At5g60760 P-loop NTPase domain-containing protein LPA1 homolog 1, Arabidopsis thaliana

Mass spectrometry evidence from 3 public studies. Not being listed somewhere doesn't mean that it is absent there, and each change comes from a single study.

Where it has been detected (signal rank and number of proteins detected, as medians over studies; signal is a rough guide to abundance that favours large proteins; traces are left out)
seed [rank 3000 of 7800 (1 study)]
dry seed [rank 1900 of 2800 (1 study)]

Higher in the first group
seeds of Arabidopsis thaliana accession Cvi-0 vs seeds of Arabidopsis thaliana accession Col-0; Cvi-0 vs Col-0, imbibed seeds, polysomal fraction: 4.4x (n=3)

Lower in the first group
seeds of Arabidopsis thaliana accession Col-0; imbibed (48 h) vs freshly harvested seeds, polysomal fraction: 8.3x (n=3)
seeds of Arabidopsis thaliana accession Cvi-0; imbibed (48 h) vs after-ripened seeds, monosomal fraction: quantified only in Cvi AR mono (n=3)